Mapk8 (Mitogen-activated protein kinase 8) in Mus musculus

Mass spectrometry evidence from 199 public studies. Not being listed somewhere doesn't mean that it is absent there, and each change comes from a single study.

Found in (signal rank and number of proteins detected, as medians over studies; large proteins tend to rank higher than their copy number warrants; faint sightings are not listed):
- primary neurons | rank 970 of 9200 (1 study)
- mini-oocytes | rank 1000 of 6000 (1 study)
- late 2-cell embryo | rank 1000 of 5200 (2 studies, 930 to 1200)
- testis | rank 1400 of 8400 (3 studies, 670 to 2800)
- late 1-cell embryo | rank 1200 of 5200 (2 studies, 1100 to 1400)
- cortical neurons (Mus musculus with West Nile virus) | rank 1300 of 4800 (1 study)
- 4-cell embryo | rank 1200 of 3600 (2 studies)
- hippocampal neurons | rank 1800 of 7300 (2 studies, 1200 to 2400)
- cortical neurons | rank 1500 of 5200 (8 studies, middle half 1300 to 2000)
- MII oocytes | rank 1500 of 5200 (3 studies, 1400 to 1600)
- full-grown oocytes | rank 1400 of 3800 (2 studies, 830 to 1900)
- 8-cell embryo | rank 1500 of 3900 (2 studies, 1400 to 1600)
- mixed forebrain culture | rank 1400 of 3300 (1 study)
- morula | rank 1600 of 4300 (2 studies)
- embryonic cerebral cortex | rank 2000 of 6200 (2 studies, 1900 to 2100)
- gastrocnemius muscle | rank 1800 of 4700 (2 studies, 780 to 2800)
- cortico-hippocampal neurons | rank 1600 of 3800 (1 study)
- Ba/F3 cells | rank 1900 of 4900 (1 study)
- 2-cell embryo | rank 1300 of 2200 (1 study)
- prefrontal cortex | rank 2100 of 6200 (3 studies, 1500 to 3100)
- anterior presomitic mesoderm | rank 2300 of 7500 (1 study)
- cultured hippocampal neurons | rank 1800 of 4400 (1 study)
- somites | rank 2400 of 7500 (1 study)
- posterior presomitic mesoderm | rank 2400 of 7400 (1 study)
- oocytes | rank 1700 of 3600 (4 studies, 1300 to 2900)
- 1-cell embryo | rank 1400 of 2500 (1 study)
- midbrain | rank 2200 of 5100 (1 study)
- embryo | rank 2300 of 5400 (2 studies, 1900 to 2600)
- cerebral cortex | rank 2500 of 6500 (10 studies, middle half 1700 to 3400)
- neocortex | rank 2300 of 5100 (1 study)
- neuroblastoma tumor | rank 2900 of 8200 (2 studies, 1900 to 3900)
- ovary | rank 2800 of 7900 (1 study)
- blood progenitor cells | rank 2900 of 8300 (1 study)
- gastruloids | rank 2400 of 5500 (1 study)
- heart | rank 2600 of 6500 (3 studies, 2200 to 4900)
- spermatocytes | rank 2700 of 7000 (1 study)
- diaphragm | rank 2600 of 6100 (1 study)
- neural retina | rank 2700 of 6200 (2 studies, 2600 to 2800)
- GT1-7 cells | rank 2100 of 3700 (1 study)
- cortex | rank 2800 of 6700 (1 study)
- hippocampus | rank 2500 of 5300 (21 studies, middle half 1700 to 3200)
- head | rank 2700 of 5800 (1 study)
- soleus muscle | rank 2600 of 5000 (2 studies, 2400 to 2900)
- small intestine | rank 2900 of 6000 (2 studies)
- brain | rank 3000 of 6300 (22 studies, middle half 2100 to 3600)
- embryonic stem cells | rank 2800 of 5300 (11 studies, middle half 2600 to 3500)
- B cells | rank 3400 of 7500 (1 study)
- spermatogonia | rank 3000 of 5900 (2 studies, 2500 to 3500)
- spinal cord stem cell cultures | rank 3500 of 7700 (1 study)
- thalamus | rank 3800 of 8800 (1 study)
- pluripotent stem cells | rank 3400 of 7000 (1 study)
- MH22a cells | rank 3300 of 6300 (1 study)
- nucleus accumbens | rank 3100 of 5400 (1 study)
- CGR8 cells | rank 3300 of 6000 (1 study)
- bone marrow-derived macrophages | rank 3800 of 8000 (2 studies, 2200 to 5400)
- retina | rank 3700 of 7300 (3 studies, 3600 to 4700)
- skeletal muscle | rank 2800 of 4200 (4 studies, 1200 to 3200)
- hypothalamus | rank 3400 of 6200 (2 studies, 3000 to 3800)
- hematopoietic progenitor cells | rank 3500 of 6600 (1 study)
- striatum | rank 3500 of 6500 (5 studies, 960 to 4200)
- lung fibroblasts | rank 3700 of 7100 (1 study)
- hippocampal graft (Homo sapiens with Mus musculus) | rank 4000 of 7600 (1 study)
- corpus callosum | rank 3300 of 5100 (2 studies, 3000 to 3500)
- kidney glomerulus | rank 4300 of 8800 (1 study)
- CD8+ T cells | rank 3900 of 7100 (5 studies, 3400 to 4900)
- bone marrow inflammatory monocytes | rank 3800 of 6700 (1 study)
- embryonic fibroblasts | rank 3900 of 6800 (9 studies, middle half 3300 to 4500)
- embryo head | rank 4100 of 7400 (1 study)
- right ventricle | rank 3400 of 4900 (1 study)
- glomeruli | rank 4800 of 9700 (1 study)
- NIH-3T3 cells | rank 4100 of 6800 (1 study)
- round spermatids | rank 3900 of 6100 (2 studies, 3200 to 4700)
- spinal cord macrophages | rank 4600 of 8400 (1 study)
- IMG microglial cells | rank 4500 of 7700 (2 studies, 3500 to 5400)
- kidney | rank 4400 of 7400 (3 studies, 4300 to 6600)
- Th2 cells | rank 4300 of 7200 (2 studies, 3800 to 4800)
- CD4+ T cells | rank 4400 of 7400 (2 studies, 4100 to 4700)
- muscle stem cells | rank 4300 of 6900 (1 study)
- C2C12 cells | rank 4000 of 6100 (2 studies, 3400 to 4700)
- cerebellum | rank 4200 of 6500 (2 studies, 3600 to 4800)
- podocytes | rank 4600 of 7400 (1 study)
- Th17 cells | rank 4100 of 6000 (1 study)
- spleen | rank 5100 of 8600 (3 studies, 3300 to 5400)
- Hepa 1-6 cells | rank 4900 of 7800 (1 study)
- MIN6 cells | rank 5100 of 8300 (1 study)
- BV-2 cells | rank 4700 of 7100 (2 studies, 3800 to 5600)
- hepatoma cells | rank 5200 of 8600 (1 study)
- liver | rank 5000 of 7900 (8 studies, middle half 3500 to 5700)
- ML-1 cells | rank 4800 of 7100 (1 study)
- fibroblasts | rank 5200 of 7900 (1 study)
- colon epithelial cells | rank 5000 of 7300 (2 studies, 4700 to 5300)
- thymus | rank 5300 of 8000 (1 study)

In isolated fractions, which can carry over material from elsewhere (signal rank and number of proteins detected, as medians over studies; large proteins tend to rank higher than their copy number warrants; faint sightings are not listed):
- striatum, synaptosomes | rank 1000 of 7800 (1 study)
- cerebral cortex, cytosol | rank 1300 of 8200 (1 study)
- hippocampus, cytosol | rank 1200 of 7800 (1 study)
- cerebral cortex, synaptosomes | rank 1300 of 8100 (1 study)
- hippocampus, synaptosomes | rank 1500 of 8100 (1 study)
- brain microvessels, microvascular fragments | rank 2000 of 9100 (1 study)

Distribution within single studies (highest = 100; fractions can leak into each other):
- 4-cell embryo 100, late 2-cell embryo 92, late 1-cell embryo 87, 8-cell embryo 84, down to blastocyst 31
- cerebral cortex 100, hippocampus 79, cerebellum 34
- brain 100, liver 48, kidney 36
- fractions of neural stem cells: cytosol 100, whole 59, nucleus 13

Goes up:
- LPS + IL-4 stimulation vs naive, in primary B cells from mouse lymph nodes, activated in culture: 2.2x (n=3)
- activated vs naive, in primary B cells from mouse lymph nodes: 2.7x (n=3)
- LPS and IL-4 (24 h) vs naive, in CD19+ B cells sorted from lymph nodes of adult C57BL/6 mice: 2.2x (n=3)
- TLR9 ligand added vs none, in wild-type B cells stimulated with anti-IgM and anti-CD40, in splenic CD23+ B cells from mice, purified and stimulated in vitro: 1.4x (n=4)
- TLR9 ligand added vs none, in Rock1 knockout B cells stimulated with anti-IgM and anti-CD40, in splenic CD23+ B cells from mice, purified and stimulated in vitro: 1.4x (n=4)
- anti-CD40 (40 h) vs naive, in B cells purified from lymph nodes of adult C57BL/6 mice: 1.5x (n=3)
- anti-CD40 + IL-4 (40 h) vs naive, in B cells purified from lymph nodes of adult C57BL/6 mice: 3.7x (n=3)
- anti-IgM (40 h) vs naive, in B cells purified from lymph nodes of adult C57BL/6 mice: 2.5x (n=3)
- anti-IgM + anti-CD40 (40 h) vs naive, in B cells purified from lymph nodes of adult C57BL/6 mice: 2.9x (n=3); this study has 2 more such comparisons
- ethanol vs untreated, in wild-type cells, in mouse kidney medullary (KM) cells: quantified only in WT EtOH (n=3)
- postnatal day 5 vs day 2, in oocytes isolated from mouse ovaries: 1.9x (n=6)
- IFN-γ and LPS (24 h) vs untreated, in mouse RAW264.7 macrophage cell line: 3x (n=3, technical repeats)

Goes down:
- Lrrc58 siRNA B vs scramble siRNA, in primary hepatocytes isolated from mouse liver, cultured: 1.5x (n=5)
- 4 weeks vs 1 week of age, in kidney of C57BL/6J mice: 1.9x (n=10)
- IgE, IL-4 and IL-33 vs untreated, in cultured primary mouse mast cells: 1.7x (n=4)
- imiquimod with vehicle gel vs vehicle gel only, in back skin of adult mice: 1.8x (n=6)
- zygotene vs leptotene spermatocytes, in sorted male germ cells from mouse testis: 1.5x (n=3)

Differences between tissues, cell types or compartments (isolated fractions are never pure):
- cerebellum vs frontal cortex, in Mus musculus: 1.8x lower (n=8)
- kidney vs brain, in Mus musculus: 2.8x lower (n=2)
- liver vs brain, in Mus musculus: 2.1x lower (n=2)
- nucleus vs whole cell input, in mouse neural stem cells: 4.5x lower (n=4)
- nucleus vs cytosol, in mouse neural stem cells: 7.7x lower (n=4)

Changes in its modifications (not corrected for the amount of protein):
- S377 phosphorylation (Q91Y86): EPO vs untreated, wild-type JAK2, in mouse Ba/F3 pro-B cells expressing JAK2: 1.7x lower (n=4)
- T183 and/or Y185 phosphorylation (Q91Y86): JAK2 V617F vs wild-type JAK2, both untreated, in mouse Ba/F3 pro-B cells expressing JAK2: 1.7x lower (n=4)
- Y185 phosphorylation (Q91Y86): partial hepatectomy vs control, in liver of mice: 2.9x higher (n=7)
- Y185 phosphotyrosine (Q91Y86): Fgfr2 lacking exon 18 vs full-length Fgfr2, in mouse NMuMG mammary epithelial cells stably expressing the indicated construct: 3.7x lower (n=3)